== Mus musculus Ptma, Prothymosin alpha (entries 1 to 253 of 506) ==

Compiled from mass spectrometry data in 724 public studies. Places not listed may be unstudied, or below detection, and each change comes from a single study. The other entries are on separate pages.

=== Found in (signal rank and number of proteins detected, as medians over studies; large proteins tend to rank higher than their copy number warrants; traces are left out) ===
* BMA3.1A7 cells; rank 9 of 5500 (1 study)
* hematopoietic progenitor cells; rank 15 of 6600 (1 study)
* ovary; rank 19 of 7900 (1 study)
* preCFU-E bone marrow progenitors; rank 17 of 4400 (1 study)
* posterior presomitic mesoderm; rank 22 of 7400 (1 study)
* preMegE bone marrow progenitors; rank 19 of 4200 (1 study)
* anterior presomitic mesoderm; rank 27 of 7500 (1 study)
* kidney abscess (Mus musculus with Staphylococcus aureus); rank 16 of 2100 (1 study)
* BV-2 cells; rank 28 of 6000 (5 studies, 22 to 260)
* immortalized bone marrow-derived macrophages; rank 26 of 4400 (5 studies, 19 to 1800)
* spinal cord macrophages; rank 36 of 8400 (1 study)
* somites; rank 41 of 7500 (1 study)
* bone marrow pro/pre-B cells; rank 31 of 4200 (1 study)
* bone marrow stromal cells; rank 14 of 800 (1 study)
* bone marrow monocytes; rank 32 of 4100 (1 study)
* RIL-175 cells; rank 22 of 1900 (1 study)
* thymus; rank 47 of 7800 (3 studies, 37 to 2500)
* MPC3 cells; rank 29 of 2500 (1 study)
* pancreatic epithelial cells; rank 43 of 5400 (1 study)
* abscess interface (Mus musculus with Staphylococcus aureus); rank 28 of 2200 (1 study)
* activated T cells; rank 29 of 2300 (1 study)
* MutuDC cells; rank 50 of 6400 (1 study)
* splenic red pulp macrophages; rank 51 of 6400 (1 study)
* embryonic cerebral cortex; rank 50 of 6200 (2 studies, 14 to 86)
* splenic marginal zone B cells; rank 47 of 4900 (1 study)
* marginal zone B cells; rank 48 of 4900 (1 study)
* mast cells; rank 57 of 6600 (1 study)
* Hepa 1-6 cells; rank 60 of 6100 (2 studies, 58 to 61)
* Paneth cells; rank 56 of 4600 (1 study)
* paw skin; rank 69 of 6900 (2 studies, 35 to 100)
* neuroblastoma tumor; rank 76 of 8200 (2 studies, 8 to 140)
* renal proximal tubule cells; rank 38 of 2000 (1 study)
* pancreatic cancer cells; rank 77 of 7100 (1 study)
* cytotoxic T cells; rank 75 of 6600 (5 studies, 72 to 140)
* cardiac outflow tract; rank 77 of 6200 (1 study)
* T cells; rank 78 of 5100 (4 studies, 24 to 1200)
* C2C12 myoblasts; rank 47 of 1700 (1 study)
* CD8+ T cells; rank 94 of 6100 (14 studies, middle half 36 to 480)
* muscle stem cells; rank 95 of 5900 (2 studies, 88 to 100)
* large intestine; rank 110 of 7300 (1 study)
* lineage-negative bone marrow cells; rank 83 of 4000 (1 study)
* Hoxb8-FL cells; rank 69 of 2600 (1 study)
* Paneth cells (Mus musculus with Salmonella enterica); rank 92 of 4600 (1 study)
* intestinal organoids; rank 92 of 4600 (3 studies, 38 to 680)
* lung tumor-derived cells; rank 58 of 1800 (1 study)
* colon tuft cells; rank 40 of 830 (1 study)
* trachea; rank 51 of 1300 (1 study)
* brain endothelial cells; rank 94 of 3700 (4 studies, 29 to 460)
* peritoneal macrophages; rank 130 of 6800 (1 study)
* induced regulatory T cells; rank 97 of 3800 (1 study)
* iKras PDAC cells; rank 110 of 5100 (1 study)
* naive CD8+ T cells; rank 110 of 4700 (2 studies, 96 to 130)
* J774A.1 cells; rank 130 of 5900 (1 study)
* fetal liver HSPCs; rank 110 of 3800 (1 study)
* Hoxb8 progenitor cells; rank 120 of 4800 (1 study)
* embryo; rank 130 of 5400 (2 studies, 130 to 140)
* gastruloids; rank 130 of 5000 (1 study)
* E0771 cells; rank 140 of 6000 (1 study)
* RAW264.7 cells; rank 110 of 3800 (6 studies, 17 to 220)
* prostate; rank 100 of 3100 (2 studies, 88 to 120)
* cortical GFP-negative cells; rank 120 of 3900 (2 studies, 80 to 160)
* head; rank 140 of 5800 (1 study)
* neocortex; rank 140 of 5100 (1 study)
* EpH4 cells; rank 83 of 1800 (1 study)
* blood progenitor cells; rank 180 of 8300 (1 study)
* activated splenocytes; rank 140 of 5000 (1 study)
* natural killer cells; rank 140 of 4600 (1 study)
* colon secretory progenitor cells; rank 71 of 1100 (1 study)
* hematopoietic stem cells; rank 83 of 1500 (3 studies, 49 to 260)
* AML cells; rank 170 of 5600 (1 study)
* CGR8 cells; rank 170 of 6000 (1 study)
* intestinal dendritic cells; rank 54 of 580 (1 study)
* femur; rank 180 of 6200 (1 study)
* embryonic stem cells; rank 160 of 5000 (24 studies, middle half 32 to 340)
* splenic CD4+ T cells; rank 94 of 1700 (1 study)
* cultured microglia; rank 190 of 7000 (1 study)
* Ba/F3 cells; rank 160 of 4900 (3 studies, 140 to 1300)
* granulosa cells; rank 130 of 3200 (1 study)
* MC3T3 cells; rank 51 of 480 (1 study)
* intestine; rank 210 of 7600 (3 studies, 180 to 310)
* leukemia stem cells; rank 190 of 6100 (2 studies, 11 to 360)
* pre-B cells; rank 140 of 3000 (2 studies, 110 to 160)
* oocytes and preimplantation embryos; rank 130 of 2600 (1 study)
* colon crypt stem cells; rank 100 of 1600 (1 study)
* bone marrow inflammatory monocytes; rank 210 of 6700 (1 study)
* gonadal adipose tissue; rank 200 of 6400 (1 study)
* IMG microglial cells; rank 230 of 7700 (2 studies, 190 to 260)
* osteoclasts; rank 150 of 3400 (1 study)
* cochlea; rank 100 of 1500 (1 study)
* LSK hematopoietic stem and progenitor cells; rank 100 of 1500 (1 study)
* spleen T cells; rank 160 of 3300 (1 study)
* myeloid-derived suppressor cells; rank 53 of 340 (1 study)
* CLU177 cells; rank 180 of 4100 (1 study)
* small cell lung cancer cells; rank 220 of 5700 (1 study)
* forearm bone; rank 240 of 6400 (1 study)
* GT1-7 cells; rank 190 of 3700 (1 study)
* pluripotent stem cells; rank 270 of 7000 (1 study)
* Pfa1 embryonic fibroblasts; rank 140 of 1900 (1 study)
* embryonic fibroblasts; rank 250 of 5500 (23 studies, middle half 160 to 720)
* pelvis; rank 260 of 6100 (1 study)
* stomach; rank 300 of 7700 (3 studies, 260 to 1900)
* colonic mucus; rank 140 of 1500 (1 study)
* microglia; rank 280 of 6000 (9 studies, middle half 86 to 1100)
* neural progenitor cells; rank 180 of 2400 (3 studies, 140 to 680)
* Neuro-2a cells; rank 260 of 5200 (4 studies, 8 to 760)
* cortical cultures; rank 240 of 4200 (1 study)
* pancreatic cancer organoids; rank 270 of 5100 (1 study)
* cecum; rank 250 of 4200 (1 study)
* cortical cultures (Mus musculus with Human alphaherpesvirus 1); rank 260 of 4100 (1 study)
* circle of Willis; rank 260 of 4000 (1 study)
* kidney medullary cells; rank 270 of 4200 (1 study)
* back skin; rank 250 of 3600 (1 study)
* NIH-3T3 cells; rank 290 of 4300 (9 studies, middle half 140 to 580)
* embryo head; rank 380 of 7400 (1 study)
* spleen B cells; rank 340 of 5900 (2 studies, 53 to 630)
* cortical neurons; rank 340 of 5800 (6 studies, 15 to 3300)
* cardiac endothelial cells; rank 210 of 2100 (1 study)
* thoracic aorta; rank 400 of 7900 (1 study)
* neural stem cells; rank 280 of 3600 (4 studies, 22 to 370)
* bone marrow-derived macrophages; rank 300 of 4300 (10 studies, middle half 150 to 710)
* blood basophils; rank 300 of 3700 (1 study)
* spleen; rank 390 of 6100 (13 studies, middle half 220 to 460)
* amniotic fluid; rank 120 of 530 (1 study)
* sciatic nerve; rank 370 of 5500 (6 studies, 120 to 1300)
* bronchoalveolar lavage fluid; rank 170 of 1100 (3 studies, 160 to 620)
* glomerular endothelial cells; rank 330 of 4000 (1 study)
* urine; rank 100 of 380 (2 studies, 8 to 200)
* calvaria; rank 360 of 4600 (1 study)
* somatosensory cortex; rank 84 of 250 (1 study)
* muscle satellite cells; rank 280 of 2700 (1 study)
* neural retina; rank 430 of 6200 (2 studies, 300 to 550)
* dentate gyrus; rank 370 of 4700 (1 study)
* subcutaneous white adipose tissue; rank 460 of 7100 (2 studies, 330 to 590)
* bone marrow; rank 280 of 2600 (5 studies, 110 to 640)
* preosteoclasts; rank 410 of 5600 (1 study)
* ileum (Mus musculus with Schistosoma mansoni); rank 180 of 1100 (1 study)
* CD4+ T cells; rank 470 of 6100 (9 studies, middle half 55 to 630)
* colon absorptive progenitor cells; rank 250 of 1600 (1 study)
* oocytes; rank 330 of 2800 (6 studies, 170 to 610)
* mIMCD-3 cells; rank 450 of 5100 (2 studies, 360 to 530)
* skin; rank 330 of 2600 (4 studies, 39 to 1400)
* pancreas; rank 450 of 4800 (4 studies, 200 to 1600)
* retina; rank 330 of 2700 (14 studies, middle half 180 to 680)
* cancer-associated fibroblasts; rank 480 of 5500 (1 study)
* midbrain; rank 480 of 5100 (1 study)
* skin fibroblasts; rank 490 of 5400 (1 study)
* intestinal epithelial cells; rank 570 of 7300 (1 study)
* AML12 cells; rank 510 of 5800 (2 studies, 320 to 700)
* gonadal white adipocytes; rank 590 of 7600 (1 study)
* Th2 cells; rank 580 of 7200 (2 studies, 63 to 1100)
* seminal vesicle; rank 160 of 560 (1 study)
* alveolar macrophages; rank 440 of 4000 (1 study)
* ileum; rank 280 of 1600 (3 studies, 200 to 770)
* cerebrospinal fluid; rank 270 of 1500 (6 studies, 120 to 480)
* liver-recruited macrophages; rank 480 of 4600 (1 study)
* macrophages; rank 520 of 5500 (2 studies, 500 to 550)
* left atrium; rank 560 of 5500 (1 study)
* bone marrow myeloid cells; rank 130 of 300 (1 study)
* olfactory bulb; rank 440 of 3200 (2 studies, 420 to 450)
* right atrium; rank 570 of 5500 (1 study)
* intestinal crypts; rank 490 of 4100 (1 study)
* primary neurons; rank 230 of 900 (1 study)
* activated B cells; rank 710 of 7800 (2 studies, 65 to 1300)
* Hoxb8-derived neutrophils; rank 520 of 3900 (1 study)
* monocytic MDSCs; rank 360 of 1900 (1 study)
* dentate gyrus granule cell layer; rank 520 of 3700 (1 study)
* astrocytes; rank 670 of 6200 (1 study)
* lymph node T cells; rank 720 of 7000 (1 study)
* bone marrow-derived macrophages (Mus musculus with Mycobacterium avium); rank 410 of 2100 (1 study)
* cortico-hippocampal neurons; rank 560 of 3800 (1 study)
* small intestine; rank 710 of 6000 (2 studies, 22 to 1400)
* adipose tissue; rank 750 of 6500 (1 study)
* kidney cortex; rank 390 of 1700 (2 studies, 27 to 750)
* tendon; rank 570 of 3600 (1 study)
* KPK cells; rank 570 of 3700 (1 study)
* PMJ2-R cells; rank 190 of 370 (1 study)
* B cells; rank 770 of 6000 (3 studies, 52 to 1900)
* MH22a cells; rank 790 of 6300 (1 study)
* pancreatic ductal adenocarcinoma xenograft (Homo sapiens with Mus musculus); rank 530 of 2800 (1 study)
* saliva; rank 520 of 2700 (1 study)
* kidney glomerulus; rank 930 of 8800 (1 study)
* blastocyst; rank 660 of 4300 (4 studies, 290 to 1600)
* Hoxb8-derived macrophages; rank 740 of 5100 (2 studies, 210 to 1300)
* jejunum; rank 700 of 4500 (4 studies, 450 to 2900)
* colon; rank 610 of 3400 (11 studies, middle half 230 to 700)
* mesangial cells; rank 610 of 3500 (1 study)
* lung; rank 760 of 5000 (18 studies, middle half 220 to 1100)
* testis; rank 770 of 5200 (9 studies, middle half 260 to 1000)
* proximal colon; rank 840 of 5900 (1 study)
* primary hepatocytes; rank 770 of 4900 (2 studies, 170 to 1400)
* alveolar type 2 cells; rank 680 of 3700 (1 study)
* striatum; rank 780 of 4900 (8 studies, middle half 530 to 1500)
* lung tumor; rank 790 of 5000 (2 studies, 86 to 1500)
* cerebellum; rank 690 of 3600 (7 studies, 140 to 920)
* synovial fluid; rank 510 of 2000 (1 study)
* reprogrammed hepatocytes; rank 730 of 3800 (1 study)
* spinal cord neural stem cells; rank 890 of 5400 (1 study)
* aorta; rank 640 of 2800 (4 studies, 350 to 1900)
* MEF cells; rank 900 of 5100 (1 study)
* fibroblasts; rank 1000 of 6400 (2 studies, 210 to 1800)
* primary myoblasts; rank 900 of 5000 (2 studies, 550 to 1300)
* forebrain; rank 870 of 4700 (2 studies, 500 to 1200)
* cortical projection neurons; rank 490 of 1400 (1 study)
* pancreatic islets; rank 980 of 5700 (6 studies, 66 to 1400)
* Pfa1 cells; rank 820 of 4100 (1 study)
* lung adenocarcinoma cells; rank 990 of 5500 (1 study)
* tail tendon; rank 640 of 2300 (1 study)
* CT26 cells; rank 620 of 2100 (1 study)
* right ventricle; rank 960 of 4900 (3 studies, 770 to 1400)
* hepatocytes; rank 990 of 5300 (4 studies, 120 to 3800)
* glomerulus; rank 990 of 5100 (4 studies, 280 to 2400)
* dorsal root ganglion; rank 1200 of 7900 (3 studies, 180 to 1900)
* epididymal white adipose tissue; rank 1000 of 5500 (4 studies, 700 to 1900)
* aortic arch; rank 590 of 1700 (1 study)
* liver sinusoidal endothelial cells; rank 1200 of 6500 (1 study)
* spinal cord; rank 840 of 3400 (4 studies, 480 to 1100)
* lung fibroblasts; rank 1200 of 7100 (1 study)
* motor cortex; rank 680 of 2100 (1 study)
* mammary xenograft tumor (Homo sapiens with Mus musculus); rank 1400 of 8100 (1 study)
* liver; rank 1100 of 4800 (71 studies, middle half 640 to 1600)
* LM3 cells; rank 1200 of 5800 (1 study)
* kidney; rank 1100 of 5100 (19 studies, middle half 400 to 1700)
* distal colon; rank 1200 of 6000 (1 study)
* morula; rank 890 of 3300 (3 studies, 400 to 1100)
* blood plasma; rank 790 of 2400 (1 study)
* diaphragm; rank 1300 of 6100 (1 study)
* inhibitory forebrain neurons; rank 1000 of 3800 (1 study)
* left ventricle; rank 1200 of 4800 (5 studies, 1100 to 2000)
* reticulocytes; rank 760 of 2000 (1 study)
* immortalized macrophages; rank 1000 of 3400 (2 studies)
* peripheral nerve; rank 960 of 2900 (1 study)
* cardiomyocytes; rank 1300 of 5800 (2 studies, 630 to 2100)
* ML-1 cells; rank 1500 of 7000 (1 study)
* bEnd.3 cells; rank 1300 of 5300 (2 studies, 27 to 2600)
* podocytes; rank 1400 of 5500 (2 studies, 890 to 1800)
* hippocampus; rank 1200 of 4200 (27 studies, middle half 850 to 1600)
* spermatogonia; rank 1400 of 5900 (2 studies, 350 to 2500)
* superior mesenteric artery; rank 920 of 2400 (1 study)
* brain; rank 1300 of 5000 (31 studies, middle half 900 to 1700)
* lens; rank 1100 of 3100 (2 studies, 510 to 1600)
* tenocytes; rank 1600 of 6200 (1 study)
* cornea; rank 590 of 880 (1 study)
* brown adipose tissue; rank 1100 of 2900 (6 studies, 640 to 1500)
* cornea (Mus musculus with Homo sapiens); rank 580 of 830 (1 study)
* B16-F10 cells; rank 1700 of 7400 (1 study)
* KP-1 cells; rank 1200 of 3600 (1 study)
* pericytes; rank 1500 of 5000 (1 study)
* corpus callosum; rank 1500 of 5100 (2 studies, 340 to 2600)
* ventral tegmental area; rank 1200 of 3200 (1 study)
* Y1 cells; rank 1200 of 3400 (1 study)
* colon epithelial cells; rank 1500 of 4700 (5 studies, 630 to 2200)
* heart; rank 1400 of 4100 (24 studies, middle half 640 to 1900)
* hippocampal CA pyramidal cell layer; rank 1300 of 3800 (1 study)